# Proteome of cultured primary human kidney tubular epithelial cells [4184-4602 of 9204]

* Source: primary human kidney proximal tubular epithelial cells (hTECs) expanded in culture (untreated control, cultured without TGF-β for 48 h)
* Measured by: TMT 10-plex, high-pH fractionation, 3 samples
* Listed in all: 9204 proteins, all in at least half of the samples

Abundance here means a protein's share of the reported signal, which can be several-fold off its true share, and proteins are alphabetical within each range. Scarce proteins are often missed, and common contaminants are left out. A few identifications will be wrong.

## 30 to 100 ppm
* Aladin (AAAS)
* Protein AATF (AATF)
* ATP-binding cassette sub-family A member 3 (ABCA3)
* ATP-binding cassette sub-family B member 10, mitochondrial (ABCB10)
* Mitochondrial potassium channel ATP-binding subunit (ABCB8)
* ATP-binding cassette sub-family C member 3 (ABCC3)
* Acyl-coenzyme A thioesterase 13 (ACOT13)
* Actin-related protein 8 (ACTR8)
* Acylphosphatase (ACYP1)
* Disintegrin and metalloproteinase domain-containing protein 19 (ADAM19)
* Adipose-secreted signaling protein (ADISSP)
* 2-aminoethanethiol dioxygenase (ADO)
* Adipocyte enhancer-binding protein 1 (AEBP1)
* Aftiphilin (AFTPH)
* 1-acyl-sn-glycerol-3-phosphate acyltransferase delta (AGPAT4)
* 1-acyl-sn-glycerol-3-phosphate acyltransferase epsilon (AGPAT5)
* Aryl hydrocarbon receptor (AHR)
* Ferroptosis suppressor protein 1 (AIFM2)
* Proline-rich AKT1 substrate 1 (AKT1S1)
* Retinal dehydrogenase 2 (ALDH1A2)
* Alsin (ALS2)
* Anaphase-promoting complex subunit 2 (ANAPC2)
* Ankyrin repeat domain-containing protein 11 (ANKRD11)
* tRNA endonuclease ANKZF1 (ANKZF1)
* AP-4 complex subunit beta-1 (AP4B1)
* AP-5 complex subunit zeta-1 (AP5Z1)
* Cotranscriptional regulator ARB2A (ARB2A)
* ADP-ribosylation factor-like protein 2 (ARL2)
* Armadillo repeat-containing protein 10 (ARMC10)
* Arpin (ARPIN)
* Beta-arrestin-1 (ARRB1)
* Armadillo repeat protein deleted in velo-cardio-facial syndrome (ARVCF)
* Activating signal cointegrator 1 complex subunit 1 (ASCC1)
* ASNSD1 upstream open reading frame protein (ASDURF)
* ATPase family AAA domain-containing protein 3B (ATAD3B)
* Cysteine protease ATG4B (ATG4B)
* Autophagy-related protein 9A (ATG9A)
* Atlastin-2 (ATL2)
* V-type proton ATPase 116 kDa subunit a 2 (ATP6V0A2)
* Phospholipid-transporting ATPase IC (ATP8B1)
* Probable phospholipid-transporting ATPase IIB (ATP9B)
* Beta-1,4-galactosyltransferase 1 (B4GALT1)
* BBSome complex member BBS2 (BBS2)
* BBSome complex member BBS7 (BBS7)
* Branched-chain alpha-ketoacid dehydrogenase kinase (BCKDK)
* B-cell lymphoma/leukemia 10 (BCL10)
* BET1 homolog (BET1)
* Protein bicaudal D homolog 1 (BICD1)
* BH3-interacting domain death agonist (BID)
* Baculoviral IAP repeat-containing protein 2 (BIRC2)
* Bridge-like lipid transfer protein family member 1 (BLTP1)
* BRCA1-associated protein (BRAP)
* Butyrophilin subfamily 2 member A1 (BTN2A1)
* Protein BUD31 homolog (BUD31)
* Protein Njmu-R1 (C17orf75)
* Leydig cell tumor 10 kDa protein homolog (C19orf53)
* C1GALT1-specific chaperone 1 (C1GALT1C1)
* UPF0488 protein C8orf33 (C8orf33)
* Calcium-binding protein 7 (CABP7)
* Splicing factor Cactin (CACTIN)
* Calcium-binding and coiled-coil domain-containing protein 1 (CALCOCO1)
* Calcium-binding and coiled-coil domain-containing protein 2 (CALCOCO2)
* Calcium/calmodulin-dependent protein kinase (CaM kinase) II gamma, isoform CRA_n (CAMK2G)
* Soluble calcium-activated nucleotidase 1 (CANT1)
* Coiled-coil domain-containing protein 137 (CCDC137)
* Coiled-coil domain-containing protein 58 (CCDC58)
* Cyclin-K (CCNK)
* Copper chaperone for superoxide dismutase (CCS)
* CD2 antigen cytoplasmic tail-binding protein 2 (CD2BP2)
* CD82 antigen (CD82)
* Ubiquitin-conjugating enzyme E2 R1 (CDC34)
* Cdc42 effector protein 4 (CDC42EP4)
* Cyclin-dependent kinase inhibitor 1 (CDKN1A)
* Centromere protein V (CENPV)
* Centrosomal protein of 97 kDa (CEP97)
* Ceramide synthase 2 (CERS2)
* Cilia- and flagella-associated protein 20 (CFAP20)
* CGG triplet repeat-binding protein 1 (CGGBP1)
* Choline/ethanolamine kinase (CHKB)
* Inhibitor of nuclear factor kappa-B kinase subunit alpha (CHUK)
* Protein CLEC16A (CLEC16A)
* Metal transporter CNNM4 (CNNM4)
* CCR4-NOT transcription complex subunit 11 (CNOT11)
* Protein canopy homolog 4 (CNPY4)
* COMM domain-containing protein 6 (COMMD6)
* Coronin-1A (CORO1A)
* Cytochrome c oxidase subunit 7A2-like, mitochondrial (COX7A2L)
* Casein kinase I isoform gamma-3 (CSNK1G3)
* Cystatin-C (CST3)
* Pre-mRNA-splicing factor CWC22 homolog (CWC22)
* Cytochrome b-245 chaperone 1 (CYBC1)
* Death-associated protein 1 (DAP)
* Protein DDI1 homolog 2 (DDI2)
* Discoidin domain-containing receptor 2 (DDR2)
* ATP-dependent DNA helicase DDX31 (DDX31)
* Probable ATP-dependent RNA helicase DDX60-like (DDX60L)
* Sphingolipid delta(4)-desaturase DES1 (DEGS1)
* DENN domain-containing protein 2B (DENND2B)
* Diacylglycerol kinase eta (DGKH)
* ATP-dependent RNA helicase DHX33 (DHX33)
* Probable ATP-dependent RNA helicase DHX40 (DHX40)
* DnaJ homolog subfamily B member 2 (DNAJB2)
* DnaJ homolog subfamily C member 21 (DNAJC21)
* Dynamin-1 (DNM1)
* Dedicator of cytokinesis protein 11 (DOCK11)
* Zinc finger protein ubi-d4 (DPF2)
* Diphthine methyl ester synthase (DPH5)
* Dystrobrevin alpha (DTNA)
* tRNA-dihydrouridine(47) synthase [NAD(P)(+)]-like (DUS3L)
* Segment polarity protein dishevelled homolog DVL-3 (DVL3)
* Transcription factor E2F4 (E2F4)
* Eukaryotic translation initiation factor 1A, X-chromosomal (EIF1AX)
* Very long chain fatty acid elongase 1 (ELOVL1)
* Ectoderm-neural cortex protein 1 (ENC1)
* Ectonucleotide pyrophosphatase/phosphodiesterase family member 1 (ENPP1)
* Transcription and mRNA export factor ENY2 (ENY2)
* E1A-binding protein p400 (EP400)
* Endoplasmic reticulum-Golgi intermediate compartment protein 2 (ERGIC2)
* ERI1 exoribonuclease 3 (ERI3)
* Transcription factor ETV6 (ETV6)
* Exocyst complex component 6 (EXOC6)
* Exosome complex component MTR3 (EXOSC6)
* Exosome complex component RRP43 (EXOSC8)
* Exostosin-like 3 (EXTL3)
* Protein FAM83G (FAM83G)
* F-BAR and double SH3 domains protein 2 (FCHSD2)
* Adrenodoxin, mitochondrial (FDX1)
* Tyrosine-protein kinase Fer (FER)
* Fermitin family homolog 1 (FERMT1)
* Ferry endosomal RAB5 effector complex subunit 3 (FERRY3)
* FYVE, RhoGEF and PH domain-containing protein 6 (FGD6)
* Acidic fibroblast growth factor intracellular-binding protein (FIBP)
* FAD synthase (FLAD1)
* FAD-dependent oxidoreductase domain-containing protein 1 (FOXRED1)
* Folylpolyglutamate synthase, mitochondrial (FPGS)
* FUN14 domain-containing protein 2 (FUNDC2)
* N-acetylgalactosamine kinase (GALK2)
* Glutamine amidotransferase-like class 1 domain-containing protein 1 (GATD1)
* Grancalcin (GCA)
* Ribosome-releasing factor 2, mitochondrial (GFM2)
* GDNF family receptor alpha-1 (GFRA1)
* ADP-ribosylation factor-binding protein GGA3 (GGA3)
* Alpha-galactosidase A (GLA)
* mRNA export factor GLE1 (GLE1)
* Guanine nucleotide-binding protein-like 3-like protein (GNL3L)
* Golgin subfamily A member 7 (GOLGA7)
* Glycerophosphocholine phosphodiesterase GPCPD1 (GPCPD1)
* Glutathione peroxidase 7 (GPX7)
* GRAM domain-containing protein 2B (GRAMD2B)
* Glutathione S-transferase theta-2B (GSTT2B)
* General transcription factor IIE subunit 1 (GTF2E1)
* General transcription factor IIH subunit 1 (GTF2H1)
* General transcription factor 3C polypeptide 2 (GTF3C2)
* Histone H2A type 2-B (H2AC21)
* Histone H2AX (H2AX)
* Histone H2A.V (H2AZ2)
* 2-hydroxyacyl-CoA lyase 1 (HACL1)
* Hedgehog-interacting protein (HHIP)
* Hypoxia-inducible factor 1-alpha inhibitor (HIF1AN)
* Adenosine 5'-monophosphoramidase HINT2 (HINT2)
* Homer protein homolog 2 (HOMER2)
* BLOC-2 complex member HPS6 (HPS6)
* Heparan sulfate 2-O-sulfotransferase 1 (HS2ST1)
* (3R)-3-hydroxyacyl-CoA dehydrogenase (HSD17B8)
* Huntingtin-interacting protein K (HYPK)
* Interferon-induced protein with tetratricopeptide repeats 2 (IFIT2)
* Intraflagellar transport protein 88 homolog (IFT88)
* U3 small nucleolar ribonucleoprotein protein IMP3 (IMP3)
* Inositol polyphosphate-4-phosphatase type I A (INPP4A)
* Integrator complex subunit 4 (INTS4)
* Integrator complex subunit 7 (INTS7)
* Probable E3 ubiquitin-protein ligase IRF2BPL (IRF2BPL)
* Insulin receptor substrate 1 (IRS1)
* Isochorismatase domain-containing protein 1 (ISOC1)
* Protein jagged-1 (JAG1)
* Bifunctional arginine demethylase and lysyl-hydroxylase JMJD6 (JMJD6)
* Lysine-specific demethylase 2A (KDM2A)
* Lysine-specific demethylase 5B (KDM5B)
* Lysine-specific demethylase 5C (KDM5C)
* KH domain-containing, RNA-binding, signal transduction-associated protein 3 (KHDRBS3)
* Kelch-like protein 36 (KLHL36)
* Lysine-rich nucleolar protein 1 (KNOP1)
* LIM and calponin homology domains-containing protein 1 (LIMCH1)
* Lon protease homolog 2, peroxisomal (LONP2)
* Protein LRATD2 (LRATD2)
* Leucine-rich repeat and calponin homology domain-containing protein 4 (LRCH4)
* Low-density lipoprotein receptor-related protein 10 (LRP10)
* Volume-regulated anion channel subunit LRRC8D (LRRC8D)
* Leucine-rich repeat and WD repeat-containing protein 1 (LRWD1)
* U6 snRNA-associated Sm-like protein LSm6 (LSM6)
* Protein LTV1 homolog (LTV1)
* Latexin (LXN)
* Tyrosine-protein kinase Lyn (LYN)
* Leucine-zipper-like transcriptional regulator 1 (LZTR1)
* Macoilin (MACO1)
* E3 ubiquitin-protein transferase MAEA (MAEA)
* Mannosyl-oligosaccharide 1,2-alpha-mannosidase IB (MAN1A2)
* Dual specificity mitogen-activated protein kinase kinase 7 (MAP2K7)
* Microtubule-associated protein 9 (MAP9)
* Mitogen-activated protein kinase 13 (MAPK13)
* Mitogen-activated protein kinase 8 (MAPK8)
* Methionine--tRNA ligase, mitochondrial (MARS2)
* Nucleotidyltransferase MB21D2 (MB21D2)
* Methyl-CpG-binding domain protein 2 (MBD2)
* Mediator of RNA polymerase II transcription subunit 14 (MED14)
* Mediator of RNA polymerase II transcription subunit 15 (MED15)
* Mediator of RNA polymerase II transcription subunit 24 (MED24)
* Methyltransferase-like 26 (METTL26)
* Mitochondrial genome maintenance exonuclease 1 (MGME1)
* E3 ubiquitin-protein ligase MGRN1 (MGRN1)
* Mesoderm induction early response protein 1 (MIER1)
* Muskelin (MKLN1)
* Mixed lineage kinase domain-like protein (MLKL)
* Corrinoid adenosyltransferase MMAB (MMAB)
* rRNA methyltransferase 3, mitochondrial (MRM3)
* Large ribosomal subunit protein uL10m (MRPL10)
* Large ribosomal subunit protein bL20m (MRPL20)
* 39S ribosomal protein L27, mitochondrial (MRPL27)
* Large ribosomal subunit protein mL41 (MRPL41)
* Large ribosomal subunit protein mL55 (MRPL55)
* Small ribosomal subunit protein bS16m (MRPS16)
* Small ribosomal subunit protein uS3m (MRPS24)
* Small ribosomal subunit protein mS26 (MRPS26)
* 28S ribosomal protein S33, mitochondrial (MRPS33)
* Protein misato homolog 1 (MSTO1)
* Mitochondrial amidoxime reducing component 2 (MTARC2)
* Transcription termination factor 4, mitochondrial (MTERF4)
* Mitochondrial ribosome-associated GTPase 1 (MTG1)
* Translation initiation factor IF-3, mitochondrial (MTIF3)
* Myotubularin-related protein 10 (MTMR10)
* Phosphatidylinositol-3,5-bisphosphate 3-phosphatase MTMR14 (MTMR14)
* Myogenesis-regulating glycosidase (MYORG)
* Nucleus accumbens-associated protein 1 (NACC1)
* N-acetylglucosamine-1-phosphodiester alpha-N-acetylglucosaminidase (NAGPA)
* ATP-dependent (S)-NAD(P)H-hydrate dehydratase (NAXD)
* Condensin complex subunit 3 (NCAPG)
* Nck-associated protein 5-like (NCKAP5L)
* NCK-interacting protein with SH3 domain (NCKIPSD)
* NADH dehydrogenase [ubiquinone] 1 alpha subcomplex subunit 11 (NDUFA11)
* NADH dehydrogenase [ubiquinone] 1 alpha subcomplex subunit 8 (NDUFA8)
* Protein NEDD1 (NEDD1)
* Negative elongation factor C/D (NELFCD)
* Nidogen-1 (NID1)
* Nucleoside diphosphate kinase A (NME1)
* NmrA-like family domain-containing protein 1 (NMRAL1)
* Atrial natriuretic peptide receptor 2 (NPR2)
* Ribosyldihydronicotinamide dehydrogenase [quinone] (NQO2)
* Glucocorticoid receptor (NR3C1)
* Nuclear receptor-binding factor 2 (NRBF2)
* Nurim (NRM)
* Neuropilin-1 (NRP1)
* Protein N-terminal asparagine amidohydrolase (NTAN1)
* Netrin-4 (NTN4)
* Diphosphoinositol polyphosphate phosphohydrolase 3-beta (NUDT11)
* Acyl-coenzyme A diphosphatase NUDT19 (NUDT19)
* Numb-like protein (NUMBL)
* ADP-ribose glycohydrolase OARD1 (OARD1)
* Oxysterol-binding protein-related protein 10 (OSBPL10)
* tRNA N6-adenosine threonylcarbamoyltransferase (OSGEP)
* Osteopetrosis-associated transmembrane protein 1 (OSTM1)
* Ubiquitin thioesterase otulin (OTULIN)
* Beta-parvin (PARVB)
* Phosphatidylcholine transfer protein (PCTP)
* Na(+)/H(+) exchange regulatory cofactor NHE-RF3 (PDZK1)
* Peroxisomal targeting signal 1 receptor (PEX5)
* Phosphatase and actin regulator 4 (PHACTR4)
* Phosphorylase b kinase gamma catalytic chain, liver/testis isoform (PHKG2)
* Phytanoyl-CoA dioxygenase, peroxisomal (PHYH)
* GPI ethanolamine phosphate transferase 2, catalytic subunit (PIGG)
* GPI-anchor transamidase component PIGT (PIGT)
* Phosphatidylinositol 4,5-bisphosphate 3-kinase catalytic subunit delta isoform (PIK3CD)
* Phosphatidylinositol 3-kinase regulatory subunit alpha (PIK3R1)
* 1-phosphatidylinositol 3-phosphate 5-kinase (PIKFYVE)
* Phosphatidylinositol 4-phosphate 5-kinase type-1 gamma (PIP5K1C)
* Pleckstrin homology domain-containing family A member 1 (PLEKHA1)
* Pleckstrin homology domain-containing family M member 2 (PLEKHM2)
* DNA-directed RNA polymerase II subunit RPB3 (POLR2C)
* DNA-directed RNA polymerase III subunit RPC3 (POLR3C)
* Protein O-linked-mannose beta-1,2-N-acetylglucosaminyltransferase 1 (POMGNT1)
* Protein O-mannosyl-transferase 1 (POMT1)
* POTE ankyrin domain family member F (POTEF)
* POTE ankyrin domain family member I (POTEI)
* Peptidyl-prolyl cis-trans isomerase-like 3 (PPIL3)
* Protein phosphatase inhibitor 2 (PPP1R2)
* Protein phosphatase 1 regulatory subunit 37 (PPP1R37)
* Serine/threonine-protein phosphatase 2A 56 kDa regulatory subunit gamma isoform (PPP2R5C)
* Serine/threonine-protein phosphatase 2B catalytic subunit gamma isoform (PPP3CC)
* 5'-AMP-activated protein kinase subunit beta-1 (PRKAB1)
* cGMP-dependent protein kinase 1 (PRKG1)
* Pre-mRNA-splicing factor 18 (PRPF18)
* Pre-mRNA-splicing factor 38B (PRPF38B)
* Ribose-phosphate pyrophosphokinase 2 (PRPS2)
* Proteasome subunit beta type-10 (PSMB10)
* Proteasome assembly chaperone 2 (PSMG2)
* Protein prenyltransferase alpha subunit repeat-containing protein 1 (PTAR1)
* Partner of Y14 and mago (PYM1)
* Transcriptional regulator QRICH1 (QRICH1)
* Queuine tRNA-ribosyltransferase accessory subunit 2 (QTRT2)
* Ras-related protein Rab-31 (RAB31)
* Ras-related protein Rab-8B (RAB8B)
* Ral GTPase-activating protein subunit alpha-2 (RALGAPA2)
* Ras-related protein Rap-1A (RAP1A)
* Putative RNA-binding protein 15B (RBM15B)
* Recombining binding protein suppressor of hairless (RBPJ)
* Retinol dehydrogenase 13 (RDH13)
* N-acylglucosamine 2-epimerase (RENBP)
* Reticulophagy regulator 3 (RETREG3)
* Rho-related GTP-binding protein RhoB (RHOB)
* Rhophilin-2 (RHPN2)
* Ribosomal oxygenase 1 (RIOX1)
* E3 ubiquitin ligase RNF121 (RNF121)
* E3 ubiquitin-protein ligase RNF123 (RNF123)
* E3 ubiquitin-protein ligase RNF25 (RNF25)
* Ribosomal protein S6 kinase beta-1 (RPS6KB1)
* Ras-responsive element-binding protein 1 (RREB1)
* Probable ribosome biogenesis protein RLP24 (RSL24D1)
* Replication termination factor 2 (RTF2)
* Protein Smaug homolog 2 (SAMD4B)
* Myotubularin-related protein 13 (SBF2)
* SR-related and CTD-associated factor 4 (SCAF4)
* Selenocysteine lyase (SCLY)
* Syndecan-1 (SDC1)
* Serologically defined colon cancer antigen 8 (SDCCAG8)
* Stromal cell-derived factor 2 (SDF2)
* Selenoprotein F (SELENOF)
* Selenoprotein H (SELENOH)
* Selenoprotein S (SELENOS)
* Sentrin-specific protease 8 (SENP8)
* Histone-lysine N-methyltransferase SETD7 (SETD7)
* Histone-lysine N-methyltransferase SETDB1 (SETDB1)
* Protein Shroom2 (SHROOM2)
* Signal-induced proliferation-associated protein 1 (SIPA1)
* Solute carrier family 35 member E1 (SLC35E1)
* Anion exchange protein 2 (SLC4A2)
* High affinity cationic amino acid transporter 1 (SLC7A1)
* Pre-mRNA-splicing factor SLU7 (SLU7)
* Mothers against decapentaplegic homolog 3 (SMAD3)
* Cyclic GMP-AMP phosphodiesterase SMPDL3A (SMPDL3A)
* N-lysine methyltransferase SMYD2 (SMYD2)
* Synaptosomal-associated protein 29 (SNAP29)
* SNARE-associated protein Snapin (SNAPIN)
* Vacuolar-sorting protein SNF8 (SNF8)
* U4/U6.U5 small nuclear ribonucleoprotein 27 kDa protein (SNRNP27)
* U1 small nuclear ribonucleoprotein C (SNRPC)
* Son of sevenless homolog 2 (SOS2)
* Sperm-associated antigen 7 (SPAG7)
* SPRY domain-containing protein 7 (SPRYD7)
* Proto-oncogene tyrosine-protein kinase Src (SRC)
* Signal recognition particle 19 kDa protein (SRP19)
* Signal recognition particle 9 kDa protein (SRP9)
* Serine racemase (SRR)
* Cohesin subunit SA-1 (STAG1)
* Signal transducing adapter molecule 1 (STAM)
* Serine/threonine-protein kinase 3 (STK3)
* Syntaxin-16 (STX16)
* Syntaxin-2 (STX2)
* Syntaxin-binding protein 4 (STXBP4)
* Small ubiquitin-related modifier 4 (SUMO4)
* Rho GTPase-activating protein SYDE1 (SYDE1)
* Synaptogyrin-2 (SYNGR2)
* Tumor-associated calcium signal transducer 2 (TACSTD2)
* Transcription initiation factor TFIID subunit 7 (TAF7)
* Tax1-binding protein 3 (TAX1BP3)
* TBC1 domain family member 20 (TBC1D20)
* TBC1 domain family member 22A (TBC1D22A)
* Transcription factor 20 (TCF20)
* Testis-expressed protein 264 (TEX264)
* Dimethyladenosine transferase 1, mitochondrial (TFB1M)
* Transcription factor E3 (TFE3)
* TGF-beta receptor type-2 (TGFBR2)
* Protein THEM6 (THEM6)
* THO complex subunit 6 (THOC6)
* THO complex subunit 7 (THOC7)
* Mitochondrial import inner membrane translocase subunit Tim9 (TIMM9)
* Metalloproteinase inhibitor 2 (TIMP2)
* Tight junction-associated protein 1 (TJAP1)
* Serine/threonine-protein kinase tousled-like 2 (TLK2)
* Transmembrane and coiled-coil domains protein 1 (TMCC1)
* Calcium load-activated calcium channel (TMCO1)
* Transmembrane protein 126A (TMEM126A)
* Tumor necrosis factor alpha-induced protein 3 (TNFAIP3)
* TNF receptor-associated factor 6 (TRAF6)
* Tripartite motif-containing protein 59 (TRIM59-IFT80)
* Pachytene checkpoint protein 2 homolog (TRIP13)
* Telomerase RNA component interacting RNase (TRIR)
* tRNA (uracil-5-)-methyltransferase homolog A (TRMT2A)
* Pseudouridylate synthase TRUB1 (TRUB1)
* TSC22 domain family protein 4 (TSC22D4)
* Tetratricopeptide repeat protein 39C (TTC39C)
* Tetratricopeptide repeat protein 7B (TTC7B)
* Tetratricopeptide repeat protein 9A (TTC9)
* Transcription termination factor 2 (TTF2)
* Gamma-tubulin complex component 6 (TUBGCP6)
* Thioredoxin-like protein 4A (TXNL4A)
* S-adenosyl-L-methionine-dependent tRNA 4-demethylwyosine synthase TYW1 (TYW1)
* Ubiquitin-conjugating enzyme E2 G1 (UBE2G1)
* Ubiquitin-like protein 5 (UBL5)
* UBX domain-containing protein 7 (UBXN7)
* 2-hydroxyacylsphingosine 1-beta-galactosyltransferase (UGT8)
* Ubiquinol-cytochrome-c reductase complex assembly factor 2 (UQCC2)
* Cytochrome b-c1 complex subunit 6, mitochondrial (UQCRH)
* Ubiquitin carboxyl-terminal hydrolase 11 (USP11)
* Ubiquitin carboxyl-terminal hydrolase 32 (USP32)
* Vang-like protein 1 (VANGL1)
* Vacuolar protein sorting-associated protein 37A (VPS37A)
* Vacuolar protein sorting-associated protein 37B (VPS37B)
* Vesicle transport through interaction with t-SNAREs homolog 1A (VTI1A)
* Tryptophan--tRNA ligase, mitochondrial (WARS2)
* WD repeat-containing protein 35 (WDR35)
* WD repeat-containing protein 55 (WDR55)
* WD repeat-containing protein 74 (WDR74)
* Methylosome protein WDR77 (WDR77)
* NEDD4-like E3 ubiquitin-protein ligase WWP2 (WWP2)
* AN1-type zinc finger protein 1 (ZFAND1)
* Zinc finger protein-like 1 (ZFPL1)
* Zinc finger MYM-type protein 3 (ZMYM3)
* Zinc finger protein 330 (ZNF330)
* Zinc finger protein 579 (ZNF579)
* Zinc finger protein 592 (ZNF592)